**TCDM_00500 (t-SNARE coiled-coil homology domain-containing protein), Trypanosoma cruzi [V5BBT6]**

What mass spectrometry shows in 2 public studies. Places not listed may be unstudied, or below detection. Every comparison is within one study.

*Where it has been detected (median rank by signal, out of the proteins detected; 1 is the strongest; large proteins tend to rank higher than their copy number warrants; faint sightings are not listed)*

* cultured cells (Trypanosoma cruzi with Rattus norvegicus): #390 of 3100 (1 study)
* cultured cells: #2000 of 3400 (2 studies, 1700 to 2200)

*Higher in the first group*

* Trypanosoma cruzi Sylvio X10 metacyclic trypomastigotes purified from culture vs Trypanosoma cruzi Sylvio X10 epimastigotes from axenic culture | metacyclic trypomastigotes vs epimastigotes | 1.6-fold (n=4)
* Trypanosoma cruzi Sylvio X10 amastigotes purified from infected H9-C2 cardiomyocyte cultures vs Trypanosoma cruzi Sylvio X10 epimastigotes from axenic culture | amastigotes vs epimastigotes | 6-fold (n=4)